Letm1 Mitochondrial proton/calcium exchanger protein in Rattus norvegicus

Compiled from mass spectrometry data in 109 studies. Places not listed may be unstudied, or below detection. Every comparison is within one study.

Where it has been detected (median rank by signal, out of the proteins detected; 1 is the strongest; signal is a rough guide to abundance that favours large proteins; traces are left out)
- left ventricle	rank 260 of 5400 (1 study)
- neurointermediate lobe of pituitary	rank 310 of 7400 (2 studies, 300 to 320)
- lateral septum	rank 240 of 3800 (1 study)
- left atrium	rank 310 of 5600 (1 study)
- right atrium	rank 330 of 5700 (1 study)
- right ventricle	rank 270 of 3200 (2 studies, 270 to 280)
- cerebellum molecular layer	rank 380 of 5100 (1 study)
- heart ventricle	rank 250 of 2100 (1 study)
- hippocampus	rank 370 of 4200 (10 studies, middle half 290 to 560)
- medial prefrontal cortex	rank 400 of 4500 (1 study)
- cerebellar white matter	rank 420 of 4900 (1 study)
- cardiomyocytes	rank 360 of 3500 (4 studies, 290 to 630)
- medial amygdala	rank 410 of 4500 (1 study)
- neocortex	rank 350 of 3300 (1 study)
- R28 cells	rank 430 of 4200 (1 study)
- frontal cortex	rank 510 of 5800 (2 studies, 280 to 730)
- heart left ventricle	rank 380 of 3300 (5 studies, 190 to 540)
- heart	rank 320 of 2100 (14 studies, middle half 300 to 480)
- cortical neurons	rank 420 of 3300 (2 studies, 270 to 560)
- kidney tubules	rank 570 of 5900 (1 study)
- cardiomyocyte-neuron co-culture	rank 370 of 2500 (1 study)
- oligodendrocyte precursor cells	rank 460 of 3400 (1 study)
- spinal cord	rank 600 of 5500 (4 studies, 56 to 820)
- prostate	rank 510 of 3900 (1 study)
- nucleus accumbens	rank 640 of 5900 (2 studies, 540 to 730)
- RCS cells	rank 520 of 3400 (1 study)
- cardiac fibroblasts	rank 500 of 2800 (1 study)
- spinal dorsal horn	rank 390 of 1700 (1 study)
- glomerulus	rank 760 of 6200 (1 study)
- kidney	rank 620 of 4000 (6 studies, 390 to 790)
- INS-1 832/13 cells	rank 560 of 3200 (1 study)
- brain	rank 560 of 3200 (9 studies, middle half 420 to 790)
- INS-1E cells	rank 800 of 6300 (2 studies, 770 to 830)
- NR8383 cells	rank 620 of 3700 (2 studies, 58 to 1200)
- cerebral cortex	rank 670 of 3900 (1 study)
- cultured neuronal cells	rank 890 of 6300 (1 study)
- astrocytes	rank 690 of 3700 (1 study)
- INS-1 cells	rank 910 of 5000 (1 study)
- atrial cardiomyocytes	rank 850 of 4400 (1 study)
- primitive heart tube	rank 1100 of 7100 (1 study)
- heart primordium	rank 1200 of 7200 (1 study)
- bone marrow mesenchymal stromal cells	rank 1200 of 7300 (1 study)
- Sertoli cells	rank 970 of 4400 (1 study)
- liver	rank 870 of 3300 (13 studies, middle half 770 to 1000)
- muscle	rank 580 of 1400 (1 study)
- skeletal muscle	rank 840 of 2600 (2 studies, 820 to 870)
- PC12 cells	rank 1000 of 3600 (1 study)
- trigeminal ganglion	rank 1200 of 4800 (1 study)
- primary hepatocytes	rank 860 of 2200 (1 study)
- blood	rank 700 of 1400 (1 study)
- colon	rank 820 of 1800 (1 study)
- ependymal cells	rank 660 of 1100 (1 study)
- lung	rank 1500 of 5100 (3 studies, 1400 to 1600)
- plantaris muscle	rank 750 of 1100 (1 study)
- NR8383 macrophages	rank 830 of 1300 (1 study)
- spleen	rank 1400 of 2600 (1 study)
- submandibular gland	rank 1800 of 4700 (1 study)
- spermatocytes	rank 1800 of 4300 (1 study)
- thymus	rank 1900 of 3800 (1 study)
- spermatids	rank 2200 of 4200 (1 study)
- testis	rank 1900 of 3000 (4 studies, 1400 to 2100)

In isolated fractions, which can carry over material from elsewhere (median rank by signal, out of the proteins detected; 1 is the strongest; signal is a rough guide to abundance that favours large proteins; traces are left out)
- frontal cortex, synaptosomes	rank 190 of 6700 (1 study)
- prefrontal cortex, synaptosomes	rank 98 of 1800 (1 study)
- hippocampus, synaptoneurosomes	rank 170 of 3800 (1 study)
- hippocampus, synaptosomes	rank 140 of 2100 (1 study)
- L6 myoblasts, membranes	rank 260 of 6200 (1 study)
- INS-1E cells, membranes	rank 350 of 9300 (1 study)
- right ventricle, mitochondria	rank 210 of 2500 (1 study)
- cardiomyocytes, membranes and myofilaments	rank 200 of 1500 (1 study)
- heart, mitochondria	rank 150 of 790 (1 study)
- striatum, membranes	rank 280 of 2400 (1 study)
- cultured neurons, membranes	rank 300 of 2300 (1 study)
- kidney, mitochondria	rank 240 of 810 (1 study)
- liver, microsomes	rank 1300 of 5400 (1 study)
- INS-1E cells, nucleus	rank 1900 of 9300 (1 study)

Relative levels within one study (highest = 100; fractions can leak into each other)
- heart 100, brain 98, kidney 93, liver 63, down to testis 9
- kidney 100, skeletal muscle 50, lung 27, testis 17
- fractions of INS-1E cells: membranes 100, whole 37, nucleus 15, cytoplasm 2

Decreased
- Tbx18 transduction vs GFP transduction [neonatal rat ventricular myocytes in culture]: 1.3× (n=5)

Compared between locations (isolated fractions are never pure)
- cardiac fibroblasts vs cardiomyocytes [Rattus norvegicus]: 2× lower (n=3)
- cytoplasm vs total lysate [Rattus norvegicus INS-1E cells]: 35× lower (n=3)
- membrane fraction vs total lysate [Rattus norvegicus INS-1E cells]: 2.2× higher (n=3)
- nucleus vs total lysate [Rattus norvegicus INS-1E cells]: 2.5× lower (n=3)
- kidney vs lung [Rattus norvegicus]: 8.5× higher (n=8, technical repeats)
- left atrium vs left ventricle [heart tissue of rats]: 1.7× lower (n=3)
- lung vs kidney [Rattus norvegicus]: 3.9× lower (n=4)
- right atrium vs right ventricle [heart tissue of rats]: 1.6× lower (n=3)
- skeletal muscle vs heart [Rattus norvegicus]: 2.2× lower (n=8, technical repeats)
- leg muscle vs kidney [Rattus norvegicus]: 1.8× lower (n=4)
- testis vs liver, both fresh frozen [Rattus norvegicus]: 2.2× lower (n=4)
- testis vs kidney [Rattus norvegicus]: 5.6× lower (n=4)
- testis vs liver [Rattus norvegicus]: 2.2× lower (n=3)